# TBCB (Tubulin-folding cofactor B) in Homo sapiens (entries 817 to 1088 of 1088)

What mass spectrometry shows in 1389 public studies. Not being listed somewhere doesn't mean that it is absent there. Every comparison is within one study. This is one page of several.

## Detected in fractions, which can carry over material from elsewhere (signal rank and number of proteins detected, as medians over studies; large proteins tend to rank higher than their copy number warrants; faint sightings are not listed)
MDA-MB-231 cells, cytosol  #350 of 4200 (1 study)
frontal cortex, sarkosyl-insoluble fraction  #260 of 2100 (1 study)
hippocampus, RIPA buffer extract  #390 of 4200 (1 study)
PANC-1 cells, culture medium  #330 of 2800 (1 study)
Expi293F cells, extracellular vesicles  #340 of 2900 (1 study)
IMR-90 cells, insoluble fraction  #560 of 7300 (1 study)
iPSC-derived motor neurons, synaptosomes  #400 of 3300 (1 study)
HEK293 cells, culture medium  #380 of 2500 (1 study)
retina, RIPA buffer extract  #550 of 4600 (1 study)
fibroblasts, mitochondria-enriched membranes  #450 of 3100 (1 study)
fibroblasts, cytosol (Homo sapiens with Murine respirovirus)  #630 of 5900 (1 study)
fibroblasts, cytosol  #640 of 6100 (1 study)
H1299 cells, nuclear inclusions  #480 of 3300 (1 study)
HEK293T cells, microsomes  #670 of 6400 (1 study)
HEK293 cells, soluble fraction  #560 of 4300 (1 study)
BLaER1 cells, chromatin  #590 of 4800 (1 study)
brain white matter, myelin  #580 of 4600 (1 study)
retina, lysis buffer extract  #580 of 4400 (1 study)
MCF7 cells, extracellular vesicles  #470 of 2600 (1 study)
stomach, ultrafiltrate below 10 kDa  #380 of 1700 (1 study)
glioblastoma cells, culture medium  #450 of 2400 (1 study)
NBL-S cells, plasma membrane  #680 of 4800 (1 study)
engineered vascular tissue, ECM-enriched extract (guanidine)  #880 of 7800 (1 study)
Huh7 cells, culture medium  #370 of 1400 (1 study)
HEK293 cells, cytosol  #600 of 3500 (1 study)
MEG-01 cells, secretome  #490 of 2300 (1 study)
foreskin fibroblasts, cytoplasm  #790 of 5900 (1 study)
Jurkat cells, extracellular vesicles  #660 of 4100 (2 studies, 300 to 1000)
iPSC-derived astrocytes, extracellular vesicles  #630 of 3600 (1 study)
white matter, extracellular vesicles  #620 of 3500 (1 study)
fetal cortex cerebroids, cellular CHAPS-soluble fraction  #550 of 2700 (1 study)
NCI-H2081 cells, culture medium  #410 of 1400 (1 study)
HEK293 cells, exported nanoparticle-condensate complexes  #550 of 2500 (1 study)
BEAS-2B cells, cytoplasm  #690 of 3800 (1 study)
angular gyrus, sarkosyl-insoluble fraction  #720 of 4000 (1 study)
MDA-MB-231 cells, culture medium  #570 of 2500 (2 studies, 440 to 710)
engineered vascular tissue, soluble extract  #1000 of 8100 (1 study)
platelets, secretome  #500 of 1900 (1 study)
16HBE14o- cells, microvesicles  #720 of 3800 (1 study)
apoptotic bodies, extracellular vesicles  #560 of 2200 (1 study)
dental pulp stem cells, culture medium  #570 of 2300 (1 study)
iPSC-derived astrocytes, extracellular vesicles (Homo sapiens with JC polyomavirus)  #720 of 3600 (1 study)
cerebral cortex, sarkosyl-insoluble fraction  #510 of 1800 (1 study)
BxPC-3 cells, culture medium  #620 of 2600 (1 study)
HS-5 cells, culture medium  #540 of 1900 (1 study)
MDA-MB-231 cells, extracellular vesicles  #560 of 2100 (1 study)
MIA PaCa-2 cells, soluble fraction  #560 of 2000 (1 study)
MDA-MB-231 cells, membranes  #840 of 4300 (1 study)
iPSC-derived astrocytes, culture medium  #720 of 3100 (1 study)
LAPC-4 cells, extracellular vesicles  #1000 of 5600 (1 study)
spinal cord, synaptoneurosomes  #1000 of 5500 (1 study)
MIA PaCa-2 cells, culture medium  #690 of 2600 (2 studies, 690 to 700)
pancreatic cancer cell lines, cell surface  #840 of 3600 (1 study)
iPSC-derived cortical neurons, insoluble fraction  #800 of 3200 (1 study)
HEK293T cells, extracellular vesicles  #720 of 2500 (1 study)
myotubes, culture medium  #720 of 2500 (1 study)
KM12L4a cells, culture medium  #760 of 2700 (1 study)
kidney organoids, cellular fraction  #930 of 4100 (1 study)
MOLM-14 cells, extracellular vesicles  #780 of 2800 (1 study)
HUVEC, culture medium  #820 of 3100 (1 study)
brain, sarkosyl-insoluble fraction  #740 of 2500 (1 study)
lung cancer cell lines, culture medium  #1000 of 4100 (1 study)
HBEC34-KT cells, culture medium  #1100 of 5000 (1 study)
16HBE14o- cells, microvesicles (Homo sapiens with Mycobacteroides abscessus)  #1100 of 4500 (1 study)
pancreatic ductal adenocarcinoma cells, secretome  #910 of 3100 (1 study)
K562 cells, NP-40-soluble fraction  #1200 of 5400 (1 study)
vascular smooth muscle cells, extracellular vesicles  #1000 of 3900 (1 study)
HEK293F cells, nucleus  #1300 of 5100 (1 study)
neuroblastoma xenograft, plasma membrane  #1200 of 4300 (1 study)
naive pluripotent stem cells, chromatin  #1300 of 5600 (1 study)
angular gyrus, Sarkosyl-soluble fraction  #1100 of 4000 (1 study)
cancer-associated fibroblasts, culture medium  #1200 of 4100 (1 study)
NB-EBC1 cells, plasma membrane  #1300 of 5000 (1 study)
A549 cells, late endosomes (Homo sapiens with Influenza A virus)  #1600 of 7200 (1 study)
NGP cells, plasma membrane  #1400 of 5500 (1 study)
NLF cells, plasma membrane  #1200 of 4300 (1 study)
LS1034 cells, culture medium  #1500 of 5700 (1 study)
A549 cells, early endosomes (Homo sapiens with Influenza A virus)  #1800 of 7400 (1 study)
SW480 cells, culture medium  #1500 of 5100 (1 study)

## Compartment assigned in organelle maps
cytosol  U2OS cells, NCI-H2009 cells, Flp-In 293 cells, HFFF2 cells, HEK293 cells, SGBS adipocytes, SGBS preadipocytes, CFBE41o- cells, A549 cells
cytoplasm  MRC-5 cells, fibroblasts, liver

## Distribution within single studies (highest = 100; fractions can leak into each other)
haematopoietic and lymphoid cancer cell lines 100, prostate cancer cell lines 53, autonomic ganglia cancer cell lines 51, endometrium cancer cell lines 50, down to upper aerodigestive tract cancer cell lines 26
MDA-MB-157 cells 100, BT-20 cells 53, HCC1143 cells 51, CAL-51 cells 47, down to HCC1419 cells 27
HCC1599 cells 100, MDA-MB-468 cells 52, SUM185PE cells 51, BT-549 cells 46, down to MDA-MB-453 cells 35
cortical neurons 100, neural progenitor cells 69, induced pluripotent stem cells 30
liver sinusoidal endothelial cells 100, hepatic stellate cells 77, Kupffer cells 52, hepatocytes 5
UT-7 cells 100, RS4;11 cells 97, SET-2 cells 88, KG-1 cells 77, down to MM6 cells 29
RPMI-7951 cells 100, SK-MEL-1 cells 95, SH-4 cells 86, A375 cells 70, down to SK-MEL-3 cells 43
TT cells 100, COR-L24 cells 92, SU.86.86 cells 68, KYSE-270 cells 14
HFE cells 100, MKN cells 57, NUGC cells 22
Jurkat cells 100, SK-N-AS cells 83, HEK293T cells 55, CAL-33 cells 46
U2OS cells 100, RPE1 cells 71, HEK293T cells 54, HCT116 cells 46
HLE cells 100, HLF cells 90, SNU-387 cells 73, PLC/PRF/5 cells 62, down to HepG2 cells 29
NCI-H2030 cells 100, BLM cells 72, Jurkat cells 62, SK-MEL-147 cells 60, down to K562 cells 23
PANC-1 cells 100, SW1990 cells 72, Panc 10.05 cells 52, AsPC-1 cells 52, down to MIA PaCa-2 cells 40
HLE cells 100, HLF cells 89, PH5CH-LTm cells 87, SNU-387 cells 72, down to HepG2 cells 29
NCI-H23 cells culture medium 100, NCI-H1975 cells culture medium 58, NCI-H1437 cells culture medium 39
PANC-1 cells 100, PANC-1 and stellate cell co-culture 82, pancreatic stellate cells 44
PANC-1 cells 100, PANC-1 and stellate cell co-culture 92, pancreatic stellate cells 39
OVSAHO cells 100, KURAMOCHI cells 64, SK-OV-3 cells 42, JHOC-5 cells 40, down to ES-2 cells 19
fractions of neural stem cells: cytosol 100, whole 88, nucleus 23
MOLM-16 cells 100, NOMO-1 cells 31, K562 cells 19
BT-549 cells 100, MDA-MB-231 cells 75, MCF10A cells 27
fractions of HEK293T cells: whole 100, microsomes 60, REEP5-positive ER membrane vesicles 45
fractions of HEK293T cells: whole 100, microsomes 51, SEC61b-positive ER membrane vesicles 24
fractions of MDA-MB-231 cells: motile vesicles 100, small extracellular vesicles 97, blebbisomes 79, large extracellular vesicles 34

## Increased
PeS-9 (4 µM, 48 h) vs DMSO vehicle [human 22Rv1 prostate cancer cells]: 1.5× (n=3)
22Rv1 prostate cancer cells vs benign RWPE-1 cells, both in MEM [human 22Rv1 prostate cancer cells vs human RWPE-1 benign prostate epithelial cells]: 2.6× (n=3)
PTGES3 CRISPRi knockdown vs control sgRNA [human 22Rv1 prostate cancer cells expressing CRISPRi]: 2× (n=3)
PR8 wild-type influenza A virus infection vs mock [human A549 cells]: 1.5× (n=6)
PR8 virus with NS1 F103/M106 infection vs mock [human A549 cells]: 1.6× (n=6)
activated platelet-rich plasma vs platelet-poor plasma [blood plasma fractions of elderly patients after depletion of abundant proteins]: 4.5× (n=32)
triple-negative breast tumor vs matched adjacent non-tumor tissue [surgically resected breast tissue from patients with triple-negative breast cancer]: 1.6× (n=9)
BT-549 triple-negative breast cancer cells vs non-tumorigenic MCF-10A cells [human BT-549 breast cancer cells vs human MCF-10A breast epithelial cells]: 3.8× (n=9)
SARS-CoV-2 infection (24 h) vs mock [human Calu-3 cells]: 2.1× (n=3)
day 43 vs day 0 of differentiation [human cerebral organoids derived from stem cells]: 1.6× (n=4)
day 70 vs day 0 of differentiation [human cerebral organoids derived from stem cells]: 1.9× (n=4)
day 120 vs day 0 of differentiation [human cerebral organoids derived from stem cells]: 2× (n=4)
subarachnoid hemorrhage vs control [cerebrospinal fluid from human patients]: 1.5× (n=4)
cortical organoids (IDMA medium) vs undifferentiated iPSCs [10-week cortical organoids differentiated from human induced pluripotent stem cells vs human induced pluripotent stem cells (UCLiOO017-A-1 line)]: 4.4× (n=3)
cortical organoids (BrainPhys medium) vs undifferentiated iPSCs [10-week cortical organoids differentiated from human induced pluripotent stem cells vs human induced pluripotent stem cells (UCLiOO017-A-1 line)]: 2.8× (n=3)
embryoid bodies vs iPSCs [embryoid bodies differentiated from human hi12 iPSCs vs human hi12 induced pluripotent stem cells]: 1.5× (n=3)
active eosinophilic esophagitis vs controls without active disease [esophageal biopsies from people]: 1.5× (n=15)
CSC-enriched spheroids in serum-free 3D culture vs adherent parental cells in serum-containing medium [human HCT116 colorectal cancer cells]: 2.6× (n=3)
heat shock vs control [crude chromatin fraction of human HEK293 cells]: 5.3× (n=3)
heat shock followed by recovery vs control [crude chromatin fraction of human HEK293 cells]: 4.5× (n=3)
Httex1 72Q vs Httex1 16Q [urea-soluble insoluble fraction of human HEK293 cells transfected with huntingtin exon 1 constructs]: 2.7× (n=3)
Httex1 72Q-GFP vs GFP alone [urea-soluble insoluble fraction of human HEK293 cells transfected with huntingtin exon 1 constructs]: 2× (n=3)
HNF4A DNA-binding domain deletion vs wild type, at day 9 [hepatic progenitor cells (day 9 of differentiation) derived from human embryonic stem cells]: 1.7× (n=4)
HNF4A DNA-binding domain deletion vs wild type, at day 16 [immature hepatocytes (day 16 of differentiation) derived from human embryonic stem cells]: 2.8× (n=4)
SARS-CoV infection (48 h) vs mock [human Huh7 hepatoma cells]: 1.5× (n=3)
Ngn2-induced neurons (18 days) vs hiPSCs [human hiPSC-derived Ngn2-induced neurons vs human hiPSCs]: 1.9× (n=2)
day 4 vs day 0 of neuronal differentiation [H9 human embryonic stem cells differentiating into induced neurons by NGN2 induction]: 1.5× (n=2)
day 6 vs day 0 of neuronal differentiation [H9 human embryonic stem cells differentiating into induced neurons by NGN2 induction]: 1.9× (n=2)
day 8 vs day 0 of neuronal differentiation [H9 human embryonic stem cells differentiating into induced neurons by NGN2 induction]: 2.3× (n=2)
day 10 vs day 0 of neuronal differentiation [H9 human embryonic stem cells differentiating into induced neurons by NGN2 induction]: 2.8× (n=2)
day 12 vs day 0 of neuronal differentiation [H9 human embryonic stem cells differentiating into induced neurons by NGN2 induction]: 2.8× (n=2)
9 days of differentiation vs undifferentiated iPSCs [human iPSC-derived NGN2-induced glial-free excitatory neurons (igNeurons) differentiated from iPSCs]: 3.3× (n=3)
day 40 neurons vs undifferentiated iPSCs [human iPSC-derived NGN2-induced glial-free excitatory neurons (igNeurons) differentiated from iPSCs]: 3.3× (n=3)
day 7 of neuronal induction vs undifferentiated iPSCs [human iPSC-derived cells carrying doxycycline-inducible NGN2, cultured feeder-free]: 2.7× (n=3)
day 14 of neuronal induction vs undifferentiated iPSCs [human iPSC-derived cells carrying doxycycline-inducible NGN2, cultured feeder-free]: 2.5× (n=3)
day 7 of neuronal differentiation vs undifferentiated iPSCs [human KOLF2.1J iPSCs differentiated into neurons in culture]: 1.9× (n=5)
day 10 of neuronal differentiation vs undifferentiated iPSCs [human KOLF2.1J iPSCs differentiated into neurons in culture]: 2.5× (n=5)
day 14 of neuronal differentiation vs undifferentiated iPSCs [human KOLF2.1J iPSCs differentiated into neurons in culture]: 2.8× (n=5)
day 21 of neuronal differentiation vs undifferentiated iPSCs [human KOLF2.1J iPSCs differentiated into neurons in culture]: 2.2× (n=5)
day 28 of neuronal differentiation vs undifferentiated iPSCs [human KOLF2.1J iPSCs differentiated into neurons in culture]: 2.4× (n=5)
day 3 vs day 0 of doxycycline-induced NGN3 differentiation [human NGN3-inducible iPSC-derived neurons (NGN3m line) differentiated in culture]: 1.8× (n=3)
day 5 vs day 0 of doxycycline-induced NGN3 differentiation [human NGN3-inducible iPSC-derived neurons (NGN3m line) differentiated in culture]: 1.6× (n=3)
MYLIP knockdown vs non-targeting control [lysosomes isolated by Lyso-IP from human K562 CRISPRi cells (total lysosomal extract)]: 1.5× (n=3)
day 34 vs day 22 of differentiation [kidney organoids differentiated from human induced pluripotent stem cells]: 1.7× (n=3)
aortic valve stenosis vs mitral valve regurgitation [left ventricular myocardial tissue of human adults]: 1.7× (n=17)
hepatocellular carcinoma tumor vs adjacent non-tumor tissue [liver tissue from patients with hepatocellular carcinoma]: 2× (n=124)
severe alcohol-related hepatitis vs healthy liver [RIPA-soluble protein fraction of human liver tissue]: 2× (n=11)
LNCaP prostate cancer cells vs benign RWPE-1 cells, both in MEM [human LNCaP prostate cancer cells vs human RWPE-1 benign prostate epithelial cells]: 2.5× (n=3)
day 15 of differentiation vs day 0, wild type [human LUHMES cells differentiated towards neurons in culture]: 2.3× (n=3)
large cell neuroendocrine carcinoma vs adenocarcinoma [early-stage non-small cell lung cancer tumours]: 1.5× (n=10)
TGF-β1 (10 days) vs untreated [human MCF10A cells]: 1.3× (n=2)
MDA-MB-231 triple-negative breast cancer cells vs non-tumorigenic MCF-10A cells [human MDA-MB-231 breast cancer cells vs human MCF-10A breast epithelial cells]: 2.8× (n=9)
neural progenitor cells vs pluripotent stem cells [neural progenitor cells differentiated from human induced pluripotent stem cells vs human induced pluripotent stem cells]: 2.1× (n=6)
day 21 neural stem cells vs day 0 iPSCs [3D neural stem cell spheroids derived from human SBAD2 iPSCs by neural induction vs human SBAD2 induced pluripotent stem cells]: 1.7× (n=5)
pancreatoblastoma vs normal [formalin-fixed paraffin-embedded pancreas tissue from people]: 2.1× (n=9)
pancreatic ductal adenocarcinoma vs normal [formalin-fixed paraffin-embedded pancreas tissue from people]: 2.1× (n=9)
PC3 prostate cancer cells vs benign RWPE-1 cells, both in MEM [human PC3 prostate cancer cells vs human RWPE-1 benign prostate epithelial cells]: 1.5× (n=3)
signet ring carcinoma cells vs non-cancerous epithelial cells [laser-microdissected cells from formalin-fixed prostate tissue of a patient with signet ring cell carcinoma]: 1.5× (n=3)
doxycycline-induced EWSR1-FLI1 knockdown vs untreated [human RD-ES Ewing sarcoma cells with doxycycline-inducible EWSR1-FLI1 shRNA]: 1.9× (n=3)
day 8 vs day 0 of neuronal induction, 2D culture [human ReNcell neural stem cells differentiated into neurons]: 1.6× (n=2)
day 18 vs day 0 of neuronal induction, 2D culture [human ReNcell neural stem cells differentiated into neurons]: 1.6× (n=2)
differentiated vs undifferentiated, wild type [human SH-SY5Y neuroblastoma cells]: 1.6× (n=3)
8 days vs 0 min of differentiation [human pluripotent stem cells differentiating into cerebral organoids]: 1.3× (n=4)
Sertoli cell only syndrome vs obstructive azoospermia with normal spermatogenesis [formalin-fixed paraffin-embedded testis biopsies from men with azoospermia]: 2.6× (n=9)
CKD stage 5 vs healthy controls [urine of adult people]: 3× (n=6)
reconditioning with whole blood vs decellularized [tissue-engineered human veins]: 2.4× (n=15)

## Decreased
Entamoeba histolytica infection vs uninfected [3D intestinal tissue model of human colon]: quantified only in uninfected (n=3)
thalidomide-degrader-resistant vs parental [human A1847 ovarian cancer cells]: 1.7× (n=4)
EBV infection (4 days) vs uninfected [primary B cells isolated from human peripheral blood and cultured]: 1.3× (n=3)
EBV infection (7 days) vs uninfected [primary B cells isolated from human peripheral blood and cultured]: 1.4× (n=3)
EBV infection (14 days) vs uninfected [primary B cells isolated from human peripheral blood and cultured]: 1.5× (n=3)
EBV infection (28 days) vs uninfected [primary B cells isolated from human peripheral blood and cultured]: 1.4× (n=3)
adipogenic differentiation (14 days) vs undifferentiated [human bone marrow-derived mesenchymal stromal cells expanded in culture]: 2.6× (n=5)
leader vs follower subpopulation [conditioned medium of human H1299 leader subpopulation cells vs conditioned medium of human H1299 follower subpopulation cells]: 2.6× (n=4)
60 days of differentiation vs undifferentiated stem cells [human neocortex-derived neuroepithelial stem cell cultures]: 1.7× (n=3)
rosiglitazone vs solvent control [adipocytes differentiated in culture from stromal vascular fraction cells of human subcutaneous adipose tissue]: 1.5× (n=7)
Alzheimer's disease (Braak 4-6) vs non-demented controls (Braak 0-3) [frontal cortex tissue homogenates from human donors]: 1.8× (n=30)
cerebral amyloid angiopathy vs non-demented controls (Braak 0-3) [frontal cortex tissue homogenates from human donors]: 1.8× (n=5)
cPDS vs untreated [human HEK293T cells]: 1.6× (n=5)
day 12 of HC3X differentiation vs day 0 undifferentiated [human induced pluripotent stem cells undergoing hepatogenic differentiation]: 2.5× (n=4)
day 20 of HC3X differentiation vs day 0 undifferentiated [human induced pluripotent stem cells undergoing hepatogenic differentiation]: 2.8× (n=4)
MG132 (from 2 h after infection) vs no MG132, in vaccinia virus infection at 12 h [human HFFF-TERT fibroblasts]: 1.3× (n=3)
25 µM mitragynine (24 h) vs DMSO vehicle [human HT-29 colorectal adenocarcinoma cells]: quantified only in vehicle control (n=5)
aneurysm tissue without thrombus vs control aorta [infrarenal abdominal aorta tissue from human adults]: 2.2× (n=5)
day 60 vs day 5 of maturation, wild type [human iPSC-derived cardiomyocytes]: 2.5× (n=3)
day 7 of differentiation vs day 0 iPSCs [human Ff-I01 iPSCs differentiated into hepatocyte-like cells in 2D culture]: 1.6× (n=3)
day 9 of differentiation vs day 0 iPSCs [human Ff-I01 iPSCs differentiated into hepatocyte-like cells in 2D culture]: 1.5× (n=3)
day 11 of differentiation vs day 0 iPSCs [human Ff-I01 iPSCs differentiated into hepatocyte-like cells in 2D culture]: 2.1× (n=3)
day 13 of differentiation vs day 0 iPSCs [human Ff-I01 iPSCs differentiated into hepatocyte-like cells in 2D culture]: 2.8× (n=3); this study has 2 more such comparisons
basal-out suspension culture vs Matrigel culture, both in differentiation medium for 6 days [human jejunal enteroids derived from adult stem cells]: 2.2× (n=4)
apical-out suspension culture vs Matrigel culture, both in differentiation medium for 6 days [human jejunal enteroids derived from adult stem cells]: 2.6× (n=4)
PMA vs untreated, in SNORD91A-inactivated cells [human K562 cells with SNORD91A gene inactivated]: 1.6× (n=4)
ATP6V1E1 knockdown vs non-targeting control [lysosomes isolated by Lyso-IP from human K562 CRISPRi cells (total lysosomal extract)]: 1.5× (n=3)
100 nM CG-428 (2 h) vs DMSO [human KM-12 colorectal cancer cells]: 1.7× (n=3)
differentiation day 2 (48 h) vs proliferating myoblasts (day -1) [immortalized human KM155C25 skeletal muscle satellite cells]: 1.4× (n=3)
differentiation day 3 (72 h) vs proliferating myoblasts (day -1) [immortalized human KM155C25 skeletal muscle satellite cells]: 1.3× (n=3)
CAF-induced MDSC vs immature dendritic cells [monocyte-derived myeloid cells from healthy human blood donors]: 2.1× (n=3)
radioresistant OE33R vs parental radiosensitive OE33P [human OE33 oesophageal adenocarcinoma cells]: 1.9× (n=4)
day 59 duct-like organoids vs day 13 pancreatic progenitors [pancreatic cells differentiated in vitro from human embryonic stem cell line HUES8]: 1.7× (n=3)
500 nM brequinar (7 days) vs DMSO [human PaTu-8902 pancreatic cancer cells]: 1.7× (n=3)
5 uM brequinar (7 days) vs DMSO [human PaTu-8902 pancreatic cancer cells]: 1.4× (n=3)
rosiglitazone vs DMSO (8 days) [in vitro differentiated human SGBS adipocytes]: 1.7× (n=3)
ST8Sia2 siRNA silencing vs transfection reagent alone, both infected with T. cruzi [human SH-SY5Y neuroblastoma cells infected with Trypanosoma cruzi]: quantified only in control (n=3)
retinoic acid in 10% FBS for 6 days vs undifferentiated [human SH-SY5Y neuroblastoma cells]: 1.7× (n=3)
SW620 vs SW480 cells [human SW620 colorectal adenocarcinoma cells vs human SW480 colorectal adenocarcinoma cells]: 1.8× (n=3)
chronic vs acute stimulation at day 6 [in vitro stimulated primary human T cells]: 1.6× (n=3)
chronic vs acute stimulation at day 8 [in vitro stimulated primary human T cells]: 1.9× (n=3)
PMA-differentiated M0 macrophages vs undifferentiated THP-1 monocytes [PMA-differentiated human THP-1 macrophages vs human THP-1 cells]: 2.2× (n=3)
olaparib vs DMSO, both ARH3 knockout with 90 min H2O2 [chromatin fraction of human U2OS ARH3 knockout cells]: 1.7× (n=4)
TBXT-inhibiting DARPin D4 vs control DARPin E3_5, both with non-targeting sgRNA [human UM-Chor1 chordoma cells expressing Cas9]: 2× (n=3)
TBXT-inhibiting DARPin D4 vs control DARPin E3_5, both with IGFBP3 knockout [human UM-Chor1 chordoma cells expressing Cas9]: 1.7× (n=3)

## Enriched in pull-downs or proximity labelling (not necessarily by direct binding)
NCAP-GFP-His pull-down vs GFP-His alone, both untreated [anti-His pull-downs from human A549 lung carcinoma cells transfected with GFP-His-tagged constructs]: quantified only in NCAP, untreated (n=3)
nanoparticle set B enrichment vs no nanoparticles [human cerebrospinal fluid peptides in the flow-through of mixed-mode anion exchange glycopeptide enrichment]: quantified only in Nanoparticle B (n=2)
BirA*-FLAG-HDLBP induced (doxycycline) vs uninduced, both with biotin [streptavidin pull-downs of biotinylated proteins from human HEK293 Flp-In T-REx cells carrying BirA*-FLAG-HDLBP]: quantified only in HDLBP BioID (n=2)
eGFP-FAN1 pull-down vs parental cells without GFP-FAN1 [GFP-Trap pull-downs from nuclear-enriched extracts of human HEK293 Flp-In T-REx cells]: 2.7× (n=4)
anti-CCT3 IP vs mock IgG IP, cytoplasmic fraction [pull-downs from the cytoplasmic fraction of DSP-crosslinked human HEK293-F cells]: quantified only in cytoplasm CCT3 (n=4)
anti-CCT3 IP vs mock IgG IP, nuclear fraction [pull-downs from the nuclear fraction of DSP-crosslinked human HEK293-F cells]: quantified only in nucleus CCT3 (n=4)
FAM134C homodimer pull-down vs Venus fragments alone [anti-GFP pull-downs from human HEK293T cells transiently expressing split-Venus fragments]: quantified only in FAM134C homodimer (n=3)
AIFM1-HA pull-down vs mock [anti-HA pull-downs from human HEK293T AIFM1 knockout cells]: 2.7× (n=4)
FLAG-Tau V337M pull-down vs no-tag control [anti-FLAG pull-downs from human iPSC-derived neurons]: 2.2× (n=8)
FLAG-Tau P301L pull-down vs no-tag control [anti-FLAG pull-downs from human iPSC-derived neurons]: 2.3× (n=5)
TLR7 probe vs IgG control [streptavidin pull-downs of cell-surface proximity-labelled human MEL562 melanoma cells]: 8.3× (n=3)
biotin-labelled surface pull-down vs no-biotin control [surface-biotinylated proteins from human U-87 MG glioblastoma cells]: quantified only in U87 biotin (n=3)

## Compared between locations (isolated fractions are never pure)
primary adipocytes vs stromal vascular fraction [Homo sapiens]: 2.1× lower (n=7)
density fraction 4 (endo-lysosomal-enriched EVs) vs fraction 1 (plasma membrane-enriched EVs) [extracellular vesicles isolated by density gradient from postmortem brain tissue of individuals with Alzheimer's disease]: 2.1× higher (n=8)
density fraction 8 vs fraction 1 [extracellular vesicles isolated by density gradient from postmortem brain tissue of individuals with Alzheimer's disease]: 2× higher (n=5)
immune-enriched vs tumor-enriched cellular neighborhood [archival FFPE triple-negative breast cancer tissue, laser-microdissected cellular neighborhoods]: 1.6× lower (n=4)
nucleus vs cytosol, resting cells [Homo sapiens CD4+ T cells]: 4.2× lower (n=3)
membrane/organelle fraction vs cytosol, resting cells [Homo sapiens CD4+ T cells]: 3.8× lower (n=3)
isolated cerebral vessels vs bulk cortical tissue [cortical brain tissue of healthy adult humans]: 11× lower (n=4)
cortical plate vs ventricular zone [microdissected layers of human developing neocortex]: 2× higher (n=4, technical repeats)
nucleus vs cytoplasm in mock-infected cells [Homo sapiens cultured cells]: 5× lower (n=4)
fibroblastic foci vs IPF alveoli [laser-capture microdissected formalin-fixed lung tissue from humans]: 4.7× higher (n=12)
nuclear vs cytoplasmic fraction, mock-infected [Homo sapiens foreskin fibroblasts]: 15× lower (n=3)
red HAVOC partition vs bulk section [FFPE IDH-wild-type glioblastoma tissue sections]: 2× lower (n=3)
nuclear fraction vs cytoplasmic fraction [Homo sapiens HEK293F cells]: 4.7× lower (n=4)
microsomes vs cell lysate [human HEK293T cells expressing cleavable epitope-tagged REEP5]: 1.7× lower (n=3)
microsomes vs cell lysate [human HEK293T cells expressing cleavable epitope-tagged SEC61b]: 2× lower (n=3)
hepatic stellate cells vs hepatocytes [Homo sapiens]: 13× higher (n=3)
HepG2 cells vs PH5CH hepatocytes [Homo sapiens]: 2× lower (n=3)
HLE cells vs PH5CH hepatocytes [Homo sapiens]: 1.6× higher (n=3)
KURAMOCHI vs OVSAHO cells [Homo sapiens]: 1.6× lower (n=6)
KURAMOCHI vs NIHOVCAR3 cells [Homo sapiens]: 1.6× higher (n=6)
KURAMOCHI vs CAOV3 cells [Homo sapiens]: 2.1× higher (n=6)
liver sinusoidal endothelial cells vs hepatocytes [Homo sapiens]: 12× higher (n=3)
MCF-7 vs HEK293 cells [Homo sapiens]: 3× lower (n=3)
nucleus vs whole cell input [human neural stem cells]: 3.6× lower (n=4)
nucleus vs cytosol [human neural stem cells]: 4.4× lower (n=4)
hSYN1::dTomato+ neurons vs SOX2::EGFP+ progenitors at day 40 [Homo sapiens]: 1.5× higher (n=3)
hSYN1::dTomato+ neurons vs SOX2::EGFP+ progenitors at day 60 [Homo sapiens]: 1.4× higher (n=3)
islets vs exocrine tissue, non-pregnant [Homo sapiens]: 2.4× higher (n=6)
stroma vs tumor epithelium [Homo sapiens]: 1.7× higher (n=15)
RKO cells vs iPSCs [Homo sapiens]: 1.4× lower (n=3)
white matter vs cortex in control brain [laser-microdissected formalin-fixed post-mortem human brain tissue]: 1.9× higher (n=3)

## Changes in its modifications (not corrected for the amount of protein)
K106 ubiquitylation (GlyGly on lysine) (Q99426): atrial fibrillation vs sinus rhythm [left atrial appendage tissue of patients undergoing cardiac valve surgery]: 1.6× lower (n=3)
S110 phosphorylation (Q99426): 10% serum (10 min) vs untreated [human HaCaT cells]: 2.6× higher (n=4)
S173 phosphorylation (Q99426): okadaic acid vs untreated [human retinal pigment epithelial cells]: 1.4× lower (n=3)
S31 phosphorylation (Q99426): 8 days vs 0 min of differentiation [human pluripotent stem cells differentiating into cerebral organoids]: 1.6× higher (n=4)
T33 phosphorylation (Q99426): USP7 inhibitor (2 h) vs untreated [human retinal pigment epithelial cells]: 2.6× higher (n=3)
T33 phosphorylation (Q99426): USP7 inhibitor (4 h) vs untreated [human retinal pigment epithelial cells]: 5.1× higher (n=2)
T33 phosphorylation (Q99426): okadaic acid vs untreated [human retinal pigment epithelial cells]: 1.5× higher (n=3)
Y114 phosphorylation (Q99426): MRTX1257 (24 h) vs DMSO [human MIA PaCa-2 pancreatic cancer cells]: 1.7× higher (n=4)
Y98 phosphorylation (Q99426): 30 min anti-IgM stimulation vs unstimulated, both with DMSO solvent [human BL-2 Burkitt lymphoma cells]: 2× higher (n=2)
Y98 tyrosine phosphorylation (Q99426): CSK inhibitor (120 min) vs DMSO [human DOHH2 B-cell lymphoma cells]: 1.6× lower (n=3)
Y98 phosphotyrosine (Q99426): BTK L528W vs wild-type BTK, both DMSO-treated [human TMD8 lymphoma cells expressing BTK]: 2× higher (n=2)
Y98 tyrosine phosphorylation (Q99426): 3-IB-PP1 (120 min) vs DMSO [human TMD8 B-cell lymphoma cells expressing analog-sensitive CSK-T266G]: 1.7× lower (n=2)